Protein content of human Jurkat T-cell leukemia cells under DMSO control treatment [1-312 of 5623]

Jurkat is a cultured human T-cell acute lymphoblastic leukemia line. The cells were exposed to DMSO vehicle for 8 hours as the untreated reference in an experiment testing PROTAC degraders of the anti-apoptotic proteins BCL-2 and BCL-xL. Whole-cell protein was digested and measured by isobaric-tag mass spectrometry.

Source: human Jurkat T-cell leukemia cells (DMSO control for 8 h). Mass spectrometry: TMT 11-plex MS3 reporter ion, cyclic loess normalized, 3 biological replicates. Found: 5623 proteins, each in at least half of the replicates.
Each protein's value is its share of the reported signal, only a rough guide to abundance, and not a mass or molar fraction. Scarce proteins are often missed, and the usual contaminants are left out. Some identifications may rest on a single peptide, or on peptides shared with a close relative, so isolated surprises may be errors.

| rank | gene | description | share (%) |
| --- | --- | --- | --- |
| 1 | ACTB | Actin, cytoplasmic 1 | 1.5 |
| 2 | HSPA8 | Heat shock cognate 71 kDa protein | 1.1 |
| 3 | HSP90AB1 | Heat shock protein HSP 90-beta | 1.1 |
| 4 | GAPDH | Glyceraldehyde-3-phosphate dehydrogenase | 1 |
| 5 | HSPD1 | 60 kDa heat shock protein, mitochondrial | 0.83 |
| 6 | TUBA1B | Tubulin alpha-1B chain | 0.82 |
| 7 | H2BC26 | Histone H2B type 3-B | 0.77 |
| 8 | ENO1 | Alpha-enolase | 0.75 |
| 9 | EEF2 | Elongation factor 2 | 0.7 |
| 10 | PGK1 | Phosphoglycerate kinase 1 | 0.67 |
| 11 | H4C1 | Histone H4 | 0.66 |
| 12 | NCL | Nucleolin | 0.61 |
| 13 | TUBB | Tubulin beta chain | 0.58 |
| 14 | MYH9 | Myosin-9 | 0.57 |
| 15 | PRDX1 | Peroxiredoxin-1 | 0.54 |
| 16 | PKM | Pyruvate kinase PKM | 0.53 |
| 17 | H1-4 | Histone H1.4 | 0.53 |
| 18 | MSN | Moesin | 0.51 |
| 19 | ALDOA | Fructose-bisphosphate aldolase A | 0.47 |
| 20 | PFN1 | Profilin-1 | 0.46 |
| 21 | LDHA | L-lactate dehydrogenase A chain | 0.46 |
| 22 | HSP90AA1 | Heat shock protein HSP 90-alpha | 0.46 |
| 23 | EEF1A1/EEF1A1P5/EEF1A2 | Elongation factor 1-alpha 1 | 0.45 |
| 24 | LCP1 | Plastin-2 | 0.45 |
| 25 | CCT8 | T-complex protein 1 subunit theta | 0.43 |
| 26 | HNRNPU | Heterogeneous nuclear ribonucleoprotein U | 0.41 |
| 27 | LDHB | L-lactate dehydrogenase B chain | 0.39 |
| 28 | CCT2 | T-complex protein 1 subunit beta | 0.37 |
| 29 | XRCC6 | X-ray repair cross-complementing protein 6 | 0.37 |
| 30 | HSPE1 | 10 kDa heat shock protein, mitochondrial | 0.37 |
| 31 | PPIA | Peptidyl-prolyl cis-trans isomerase A | 0.37 |
| 32 | CCT5 | T-complex protein 1 subunit epsilon | 0.35 |
| 33 | NPM1 | Nucleophosmin | 0.34 |
| 34 | STMN1 | Stathmin | 0.33 |
| 35 | CCT7 | T-complex protein 1 subunit eta | 0.33 |
| 36 | HNRNPA2B1 | Heterogeneous nuclear ribonucleoproteins A2/B1 | 0.33 |
| 37 | CFL1 | Cofilin-1 | 0.32 |
| 38 | RPS3 | Small ribosomal subunit protein uS3 | 0.31 |
| 39 | HNRNPC/HNRNPCL1 | Heterogeneous nuclear ribonucleoproteins C1/C2 | 0.3 |
| 40 | YWHAE | 14-3-3 protein epsilon | 0.3 |
| 41 | FLNB | Filamin-B | 0.3 |
| 42 | STIP1 | Stress-induced-phosphoprotein 1 | 0.29 |
| 43 | H3C15/H3-4/H3C1/… | Histone H3.2 | 0.29 |
| 44 | CCT4 | T-complex protein 1 subunit delta | 0.28 |
| 45 | HSPA5 | Endoplasmic reticulum chaperone BiP | 0.28 |
| 46 | EIF4A1 | Eukaryotic initiation factor 4A-I | 0.28 |
| 47 | XRCC5 | X-ray repair cross-complementing protein 5 | 0.27 |
| 48 | TKT | Transketolase | 0.27 |
| 49 | HNRNPK | Heterogeneous nuclear ribonucleoprotein K | 0.27 |
| 50 | RPLP0/RPLP0P6 | Large ribosomal subunit protein uL10 | 0.27 |
| 51 | SLC25A5 | ADP/ATP translocase 2 | 0.27 |
| 52 | HNRNPM | Heterogeneous nuclear ribonucleoprotein M | 0.26 |
| 53 | EEF1G | Elongation factor 1-gamma | 0.26 |
| 54 | PRKDC | DNA-dependent protein kinase catalytic subunit | 0.26 |
| 55 | HSPA9 | Stress-70 protein, mitochondrial | 0.26 |
| 56 | ATP5F1A | ATP synthase F(1) complex subunit alpha, mitochondrial | 0.25 |
| 57 | PGAM1 | Phosphoglycerate mutase 1 | 0.25 |
| 58 | FLNA | Filamin-A | 0.25 |
| 59 | CCT3 | T-complex protein 1 subunit gamma | 0.24 |
| 60 | CCT6A | T-complex protein 1 subunit zeta | 0.24 |
| 61 | RPL4 | Large ribosomal subunit protein uL4 | 0.24 |
| 62 | RPS2 | Small ribosomal subunit protein uS5 | 0.24 |
| 63 | CLTC | Clathrin heavy chain 1 | 0.24 |
| 64 | HMGB1/HMGB1P1 | High mobility group protein B1 | 0.24 |
| 65 | RPS27A/UBA52/UBB/… | Ubiquitin-ribosomal protein eS31 fusion protein | 0.23 |
| 66 | ACLY | ATP-citrate synthase | 0.23 |
| 67 | H2AX/H2AC1 | Histone H2AX | 0.23 |
| 68 | ANXA6 | Annexin A6 | 0.23 |
| 69 | EIF5A/EIF5AL1/EIF5A2 | Eukaryotic translation initiation factor 5A-1 | 0.23 |
| 70 | P4HB | Protein disulfide-isomerase | 0.22 |
| 71 | RPL13A | Large ribosomal subunit protein uL13 | 0.22 |
| 72 | HNRNPA0 | Heterogeneous nuclear ribonucleoprotein A0 | 0.22 |
| 73 | VCP | Transitional endoplasmic reticulum ATPase | 0.22 |
| 74 | SPTAN1 | Spectrin alpha chain, non-erythrocytic 1 | 0.22 |
| 75 | RAN | GTP-binding nuclear protein Ran | 0.22 |
| 76 | ARHGDIB | Rho GDP-dissociation inhibitor 2 | 0.22 |
| 77 | DHX9 | ATP-dependent RNA helicase A | 0.22 |
| 78 | HNRNPD | Heterogeneous nuclear ribonucleoprotein D0 | 0.21 |
| 79 | PRDX2 | Peroxiredoxin-2 | 0.21 |
| 80 | CALR | Calreticulin | 0.21 |
| 81 | HSP90B1 | Endoplasmin | 0.21 |
| 82 | TALDO1 | Transaldolase | 0.21 |
| 83 | PA2G4 | Proliferation-associated protein 2G4 | 0.2 |
| 84 | SNRNP200 | U5 small nuclear ribonucleoprotein 200 kDa helicase | 0.2 |
| 85 | TPI1 | Triosephosphate isomerase | 0.2 |
| 86 | RPL18A | Large ribosomal subunit protein eL20 | 0.2 |
| 87 | SFPQ | Splicing factor, proline- and glutamine-rich | 0.2 |
| 88 | RPL7A | Large ribosomal subunit protein eL8 | 0.2 |
| 89 | DDX17 | Probable ATP-dependent RNA helicase DDX17 | 0.19 |
| 90 | TCP1 | T-complex protein 1 subunit alpha | 0.19 |
| 91 | NUDC | Nuclear migration protein nudC | 0.19 |
| 92 | CORO1A | Coronin-1A | 0.19 |
| 93 | RPS3A | Small ribosomal subunit protein eS1 | 0.19 |
| 94 | PAICS | Bifunctional phosphoribosylaminoimidazole carboxylase/phosphoribosylaminoimidazole succinocarboxamide synthetase | 0.19 |
| 95 | H1-5 | Histone H1.5 | 0.19 |
| 96 | SPTBN1 | Spectrin beta chain, non-erythrocytic 1 | 0.19 |
| 97 | HSPA4 | Heat shock 70 kDa protein 4 | 0.19 |
| 98 | RPL23A | Large ribosomal subunit protein uL23 | 0.19 |
| 99 | UBA1 | Ubiquitin-like modifier-activating enzyme 1 | 0.19 |
| 100 | MDH2 | Malate dehydrogenase, mitochondrial | 0.19 |
| 101 | MTHFD1 | C-1-tetrahydrofolate synthase, cytoplasmic | 0.18 |
| 102 | TLN1 | Talin-1 | 0.18 |
| 103 | ADA | Adenosine deaminase | 0.18 |
| 104 | NONO | Non-POU domain-containing octamer-binding protein | 0.18 |
| 105 | PDIA3 | Protein disulfide-isomerase A3 | 0.18 |
| 106 | VIM | Vimentin | 0.18 |
| 107 | WDR1 | WD repeat-containing protein 1 | 0.18 |
| 108 | PCNA | Proliferating cell nuclear antigen | 0.18 |
| 109 | RPL7 | Large ribosomal subunit protein uL30 | 0.18 |
| 110 | LMNB1 | Lamin-B1 | 0.17 |
| 111 | GSTP1 | Glutathione S-transferase P | 0.17 |
| 112 | RPS4X | Small ribosomal subunit protein eS4, X isoform | 0.17 |
| 113 | RPS19 | Small ribosomal subunit protein eS19 | 0.17 |
| 114 | DDX5 | Probable ATP-dependent RNA helicase DDX5 | 0.17 |
| 115 | TXN | Thioredoxin | 0.17 |
| 116 | RPL10A | Large ribosomal subunit protein uL1 | 0.17 |
| 117 | RPL6 | Large ribosomal subunit protein eL6 | 0.17 |
| 118 | RBBP4 | Histone-binding protein RBBP4 | 0.16 |
| 119 | PGD | 6-phosphogluconate dehydrogenase, decarboxylating | 0.16 |
| 120 | AHCY | Adenosylhomocysteinase | 0.16 |
| 121 | YWHAZ | 14-3-3 protein zeta/delta | 0.16 |
| 122 | RPS9 | Small ribosomal subunit protein uS4 | 0.16 |
| 123 | ATP5F1B | ATP synthase F(1) complex subunit beta, mitochondrial | 0.16 |
| 124 | FKBP4 | Peptidyl-prolyl cis-trans isomerase FKBP4 | 0.16 |
| 125 | RACK1 | Small ribosomal subunit protein RACK1 | 0.16 |
| 126 | SERBP1 | SERPINE1 mRNA-binding protein 1 | 0.15 |
| 127 | PHGDH | D-3-phosphoglycerate dehydrogenase | 0.15 |
| 128 | GPI | Glucose-6-phosphate isomerase | 0.15 |
| 129 | MCM4 | DNA replication licensing factor MCM4 | 0.15 |
| 130 | PABPC1/PABPC3 | Polyadenylate-binding protein 1 | 0.15 |
| 131 | ILF3 | Interleukin enhancer-binding factor 3 | 0.15 |
| 132 | EPRS1 | Bifunctional glutamate/proline--tRNA ligase | 0.15 |
| 133 | PRPF8 | Pre-mRNA-processing-splicing factor 8 | 0.15 |
| 134 | PARP1 | Poly [ADP-ribose] polymerase 1 | 0.15 |
| 135 | DHX15 | ATP-dependent RNA helicase DHX15 | 0.15 |
| 136 | GDI2 | Rab GDP dissociation inhibitor beta | 0.15 |
| 137 | ACTN4 | Alpha-actinin-4 | 0.14 |
| 138 | SYNCRIP | Heterogeneous nuclear ribonucleoprotein Q | 0.14 |
| 139 | RPS11 | Small ribosomal subunit protein uS17 | 0.14 |
| 140 | RPSA/RPSA2 | Small ribosomal subunit protein uS2 | 0.14 |
| 141 | CSE1L | Exportin-2 | 0.14 |
| 142 | CANX | Calnexin | 0.14 |
| 143 | MCM6 | DNA replication licensing factor MCM6 | 0.14 |
| 144 | MKI67 | Proliferation marker protein Ki-67 | 0.14 |
| 145 | PARK7 | Parkinson disease protein 7 | 0.14 |
| 146 | EIF3A | Eukaryotic translation initiation factor 3 subunit A | 0.14 |
| 147 | RPLP2 | Large ribosomal subunit protein P2 | 0.14 |
| 148 | DDX21 | Nucleolar RNA helicase 2 | 0.13 |
| 149 | PCBP1 | Poly(rC)-binding protein 1 | 0.13 |
| 150 | RPL3 | Large ribosomal subunit protein uL3 | 0.13 |
| 151 | VDAC1 | Non-selective voltage-gated ion channel VDAC1 | 0.13 |
| 152 | RPL31 | Large ribosomal subunit protein eL31 | 0.13 |
| 153 | H2BC13/H2BC14/H2BC15/… | Histone H2B type 1-L | 0.13 |
| 154 | SNRPD2 | Small nuclear ribonucleoprotein Sm D2 | 0.13 |
| 155 | MCM3 | DNA replication licensing factor MCM3 | 0.13 |
| 156 | PTGES3 | Prostaglandin E synthase 3 | 0.13 |
| 157 | MATR3 | Matrin-3 | 0.13 |
| 158 | SND1 | Staphylococcal nuclease domain-containing protein 1 | 0.13 |
| 159 | SF3B1 | Splicing factor 3B subunit 1 | 0.13 |
| 160 | ATIC | Bifunctional purine biosynthesis protein ATIC | 0.13 |
| 161 | PSMA1 | Proteasome subunit alpha type-1 | 0.13 |
| 162 | PSAT1 | Phosphoserine aminotransferase | 0.13 |
| 163 | HMGCS1 | Hydroxymethylglutaryl-CoA synthase, cytoplasmic | 0.13 |
| 164 | NASP | Nuclear autoantigenic sperm protein | 0.12 |
| 165 | NME2 | Nucleoside diphosphate kinase B | 0.12 |
| 166 | RPL18 | Large ribosomal subunit protein eL18 | 0.12 |
| 167 | SF3A1 | Splicing factor 3A subunit 1 | 0.12 |
| 168 | FASN | Fatty acid synthase | 0.12 |
| 169 | TUBB4B | Tubulin beta-4B chain | 0.12 |
| 170 | IQGAP1 | Ras GTPase-activating-like protein IQGAP1 | 0.12 |
| 171 | EIF4G1 | Eukaryotic translation initiation factor 4 gamma 1 | 0.12 |
| 172 | DYNC1H1 | Cytoplasmic dynein 1 heavy chain 1 | 0.12 |
| 173 | DIAPH1 | Protein diaphanous homolog 1 | 0.12 |
| 174 | DDX39B | Spliceosome RNA helicase DDX39B | 0.12 |
| 175 | YARS1 | Tyrosine--tRNA ligase, cytoplasmic | 0.12 |
| 176 | RPS7 | Small ribosomal subunit protein eS7 | 0.12 |
| 177 | LRPPRC | Leucine-rich PPR motif-containing protein, mitochondrial | 0.12 |
| 178 | KPNB1 | Importin subunit beta-1 | 0.12 |
| 179 | GART | Trifunctional purine biosynthetic protein adenosine-3 | 0.12 |
| 180 | RPS16 | Small ribosomal subunit protein uS9 | 0.12 |
| 181 | RPN1 | Dolichyl-diphosphooligosaccharide--protein glycosyltransferase subunit 1 | 0.12 |
| 182 | TOP2A | DNA topoisomerase 2-alpha | 0.12 |
| 183 | RAB1A | Ras-related protein Rab-1A | 0.12 |
| 184 | ANP32A | Acidic leucine-rich nuclear phosphoprotein 32 family member A | 0.12 |
| 185 | RPS25 | Small ribosomal subunit protein eS25 | 0.12 |
| 186 | EIF4A3 | Eukaryotic initiation factor 4A-III | 0.12 |
| 187 | KHSRP | Far upstream element-binding protein 2 | 0.11 |
| 188 | SF3B2 | Splicing factor 3B subunit 2 | 0.11 |
| 189 | EEF1B2 | Elongation factor 1-beta | 0.11 |
| 190 | FUS | RNA-binding protein FUS | 0.11 |
| 191 | RPS8 | Small ribosomal subunit protein eS8 | 0.11 |
| 192 | ANXA2/ANXA2P2 | Annexin A2 | 0.11 |
| 193 | SF3B3 | Splicing factor 3B subunit 3 | 0.11 |
| 194 | RSL1D1 | Ribosomal L1 domain-containing protein 1 | 0.11 |
| 195 | TUFM | Elongation factor Tu, mitochondrial | 0.11 |
| 196 | TARS1 | Threonine--tRNA ligase 1, cytoplasmic | 0.11 |
| 197 | MCM7 | DNA replication licensing factor MCM7 | 0.11 |
| 198 | MCM2 | DNA replication licensing factor MCM2 | 0.11 |
| 199 | EIF5B | Eukaryotic translation initiation factor 5B | 0.11 |
| 200 | CACYBP | Calcyclin-binding protein | 0.11 |
| 201 | RPS10/RPS10P5 | Small ribosomal subunit protein eS10 | 0.11 |
| 202 | NACA | Nascent polypeptide-associated complex subunit alpha, muscle-specific form | 0.11 |
| 203 | SET/SETSIP | Protein SET | 0.11 |
| 204 | PDIA4 | Protein disulfide-isomerase A4 | 0.11 |
| 205 | DARS1 | Aspartate--tRNA ligase, cytoplasmic | 0.11 |
| 206 | RBMX | RNA-binding motif protein, X chromosome | 0.11 |
| 207 | RPS6 | Small ribosomal subunit protein eS6 | 0.11 |
| 208 | CAP1 | Adenylyl cyclase-associated protein 1 | 0.11 |
| 209 | RPS13 | Small ribosomal subunit protein uS15 | 0.11 |
| 210 | RPL12 | Large ribosomal subunit protein uL11 | 0.1 |
| 211 | IARS1 | Isoleucine--tRNA ligase, cytoplasmic | 0.1 |
| 212 | MDH1 | Malate dehydrogenase, cytoplasmic | 0.1 |
| 213 | RTCB | RNA-splicing ligase RtcB homolog | 0.1 |
| 214 | RPS18 | Small ribosomal subunit protein uS13 | 0.1 |
| 215 | DDX3X/DDX3Y | ATP-dependent RNA helicase DDX3X | 0.1 |
| 216 | IMPDH2 | Inosine-5'-monophosphate dehydrogenase 2 | 0.1 |
| 217 | LUC7L2 | Putative RNA-binding protein Luc7-like 2 | 0.1 |
| 218 | HNRNPH1 | Heterogeneous nuclear ribonucleoprotein H | 0.1 |
| 219 | RPL32 | Large ribosomal subunit protein eL32 | 0.1 |
| 220 | TFRC | Transferrin receptor protein 1 | 0.1 |
| 221 | DDB1 | DNA damage-binding protein 1 | 0.1 |
| 222 | PPA1 | Inorganic pyrophosphatase | 0.1 |
| 223 | EEF1D | Elongation factor 1-delta | 0.1 |
| 224 | RPS23 | Small ribosomal subunit protein uS12 | 0.1 |
| 225 | MAT2A | S-adenosylmethionine synthase isoform type-2 | 0.099 |
| 226 | PFKP | ATP-dependent 6-phosphofructokinase, platelet type | 0.099 |
| 227 | ADH5 | Alcohol dehydrogenase class-3 | 0.098 |
| 228 | CAD | Multifunctional protein CAD | 0.097 |
| 229 | MYL6 | Myosin light polypeptide 6 | 0.097 |
| 230 | HNRNPA1/HNRNPA1L2/HNRNPA1L3 | Heterogeneous nuclear ribonucleoprotein A1 | 0.097 |
| 231 | RALY | RNA-binding protein Raly | 0.096 |
| 232 | RPL13 | Large ribosomal subunit protein eL13 | 0.096 |
| 233 | GLOD4 | Glyoxalase domain-containing protein 4 | 0.096 |
| 234 | CSDE1 | Cold shock domain-containing protein E1 | 0.096 |
| 235 | HNRNPR | Heterogeneous nuclear ribonucleoprotein R | 0.096 |
| 236 | RPS12 | Small ribosomal subunit protein eS12 | 0.095 |
| 237 | RPL17 | Large ribosomal subunit protein uL22 | 0.095 |
| 238 | NOLC1 | Nucleolar and coiled-body phosphoprotein 1 | 0.095 |
| 239 | GOT2 | Aspartate aminotransferase, mitochondrial | 0.094 |
| 240 | AARS1 | Alanine--tRNA ligase, cytoplasmic | 0.094 |
| 241 | HP1BP3 | Heterochromatin protein 1-binding protein 3 | 0.094 |
| 242 | TAGLN2 | Transgelin-2 | 0.094 |
| 243 | RPL36A | Large ribosomal subunit protein eL42 | 0.093 |
| 244 | RPS17 | Small ribosomal subunit protein eS17 | 0.092 |
| 245 | RARS1 | Arginine--tRNA ligase, cytoplasmic | 0.092 |
| 246 | EIF3B | Eukaryotic translation initiation factor 3 subunit B | 0.092 |
| 247 | RPL8 | Large ribosomal subunit protein uL2 | 0.092 |
| 248 | SRSF1 | Serine/arginine-rich splicing factor 1 | 0.092 |
| 249 | NME1 | Nucleoside diphosphate kinase A | 0.092 |
| 250 | RANBP1 | Ran-specific GTPase-activating protein | 0.091 |
| 251 | RPLP1 | Large ribosomal subunit protein P1 | 0.091 |
| 252 | GSTO1 | Glutathione S-transferase omega-1 | 0.091 |
| 253 | TPM4 | Tropomyosin alpha-4 chain | 0.091 |
| 254 | IMMT | MICOS complex subunit MIC60 | 0.09 |
| 255 | RPL23 | Large ribosomal subunit protein uL14 | 0.09 |
| 256 | SLC3A2 | Amino acid transporter heavy chain SLC3A2 | 0.09 |
| 257 | GARS1 | Glycine--tRNA ligase | 0.09 |
| 258 | ILF2 | Interleukin enhancer-binding factor 2 | 0.09 |
| 259 | HYOU1 | Hypoxia up-regulated protein 1 | 0.089 |
| 260 | PSME1 | Proteasome activator complex subunit 1 | 0.089 |
| 261 | PSMA7 | Proteasome subunit alpha type-7 | 0.089 |
| 262 | SMC2 | Structural maintenance of chromosomes protein 2 | 0.089 |
| 263 | MYH10 | Myosin-10 | 0.089 |
| 264 | IPO5 | Importin-5 | 0.088 |
| 265 | HNRNPF | Heterogeneous nuclear ribonucleoprotein F | 0.088 |
| 266 | PSMD2 | 26S proteasome non-ATPase regulatory subunit 2 | 0.087 |
| 267 | RPL35A | Large ribosomal subunit protein eL33 | 0.087 |
| 268 | PPIB | Peptidyl-prolyl cis-trans isomerase B | 0.087 |
| 269 | COPA | Coatomer subunit alpha | 0.086 |
| 270 | RPL24 | Large ribosomal subunit protein eL24 | 0.086 |
| 271 | SSB | Lupus La protein | 0.086 |
| 272 | PPP2R1A | Serine/threonine-protein phosphatase 2A 65 kDa regulatory subunit A alpha isoform | 0.085 |
| 273 | DUT | Deoxyuridine 5'-triphosphate nucleotidohydrolase, mitochondrial | 0.085 |
| 274 | NUMA1 | Nuclear mitotic apparatus protein 1 | 0.085 |
| 275 | SHMT2 | Serine hydroxymethyltransferase, mitochondrial | 0.084 |
| 276 | ANP32B | Acidic leucine-rich nuclear phosphoprotein 32 family member B | 0.084 |
| 277 | CAND1 | Cullin-associated NEDD8-dissociated protein 1 | 0.084 |
| 278 | VAT1 | Synaptic vesicle membrane protein VAT-1 homolog | 0.083 |
| 279 | ABCE1 | ATP-binding cassette sub-family E member 1 | 0.083 |
| 280 | PRPF19 | Pre-mRNA-processing factor 19 | 0.083 |
| 281 | FH | Fumarate hydratase, mitochondrial | 0.083 |
| 282 | EZR | Ezrin | 0.083 |
| 283 | PSMC5 | 26S proteasome regulatory subunit 8 | 0.082 |
| 284 | HNRNPA3 | Heterogeneous nuclear ribonucleoprotein A3 | 0.082 |
| 285 | DDX1 | ATP-dependent RNA helicase DDX1 | 0.081 |
| 286 | STRAP | Serine-threonine kinase receptor-associated protein | 0.081 |
| 287 | MCM5 | DNA replication licensing factor MCM5 | 0.081 |
| 288 | LRRC59 | Leucine-rich repeat-containing protein 59 | 0.08 |
| 289 | RUVBL2 | RuvB-like 2 | 0.08 |
| 290 | RPL28 | Large ribosomal subunit protein eL28 | 0.08 |
| 291 | TPT1 | Translationally-controlled tumor protein | 0.08 |
| 292 | LARS1 | Leucine--tRNA ligase, cytoplasmic | 0.08 |
| 293 | GANAB | Neutral alpha-glucosidase AB | 0.079 |
| 294 | CDK1 | Cyclin-dependent kinase 1 | 0.079 |
| 295 | HSPH1 | Heat shock protein 105 kDa | 0.079 |
| 296 | GMPS | GMP synthase [glutamine-hydrolyzing] | 0.079 |
| 297 | EIF2S1 | Eukaryotic translation initiation factor 2 subunit 1 | 0.078 |
| 298 | RAB11B | Ras-related protein Rab-11B | 0.078 |
| 299 | EIF3L | Eukaryotic translation initiation factor 3 subunit L | 0.077 |
| 300 | RPL27 | Large ribosomal subunit protein eL27 | 0.077 |
| 301 | GNB1 | Guanine nucleotide-binding protein G(I)/G(S)/G(T) subunit beta-1 | 0.077 |
| 302 | SUMO2 | Small ubiquitin-related modifier 2 | 0.076 |
| 303 | TOP1 | DNA topoisomerase 1 | 0.076 |
| 304 | KARS1 | Lysine--tRNA ligase | 0.075 |
| 305 | TRAP1 | Heat shock protein 75 kDa, mitochondrial | 0.075 |
| 306 | IDH2 | Isocitrate dehydrogenase [NADP], mitochondrial | 0.075 |
| 307 | VDAC2 | Non-selective voltage-gated ion channel VDAC2 | 0.075 |
| 308 | CBX3 | Chromobox protein homolog 3 | 0.075 |
| 309 | RPL9 | Large ribosomal subunit protein uL6 | 0.075 |
| 310 | TXNRD1 | Thioredoxin reductase 1, cytoplasmic | 0.074 |
| 311 | PDCD6IP | Programmed cell death 6-interacting protein | 0.074 |
| 312 | LTA4H | Leukotriene A-4 hydrolase | 0.074 |

The most abundant proteins are the usual cytoskeletal, glycolytic, chaperone and nuclear housekeeping proteins: actin, HSC70, HSP90, GAPDH, tubulin, enolase and histones. Leukocyte proteins such as plastin-2 (LCP1), moesin and the phosphatase SHP-1 (PTPN6) fit the lymphoid origin of the line. BCL-2 and BCL-xL were not detected by this tandem-mass-tag method, although the related BH3-only protein BAD was.